# Plasmodium falciparum T-complex protein 1 subunit eta (MAL3P3.6)

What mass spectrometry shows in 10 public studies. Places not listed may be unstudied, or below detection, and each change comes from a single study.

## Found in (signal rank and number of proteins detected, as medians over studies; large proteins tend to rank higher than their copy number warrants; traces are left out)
ookinetes | #110 of 1400 (1 study)
asexual blood stage (Plasmodium falciparum with Homo sapiens) | #240 of 5900 (1 study)
stage V gametocytes | #210 of 2300 (1 study)
cultured cells | #280 of 3500 (3 studies, 190 to 330)
gametocytes | #430 of 3300 (2 studies, 48 to 820)

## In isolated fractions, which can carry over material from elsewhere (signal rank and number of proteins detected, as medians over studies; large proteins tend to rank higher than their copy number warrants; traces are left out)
gametocytes, 25-35% sucrose fraction | #320 of 1600 (1 study)
gametocytes, 35-45% sucrose fraction | #440 of 1700 (1 study)
gametocytes, 45-60% sucrose fraction | #500 of 1700 (1 study)

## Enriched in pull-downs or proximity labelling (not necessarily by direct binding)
probe 1591 pull-down vs DMSO control — probe pull-downs from saponin-freed Plasmodium falciparum 3D7 blood-stage parasites — 5.3-fold (n=3)
clathrin heavy chain-GFP pull-down vs untagged wild-type control pull-down — anti-GFP pull-downs from cytosol of Plasmodium falciparum 3D7-infected red blood cells — quantified only in CHC-GFP (n=2)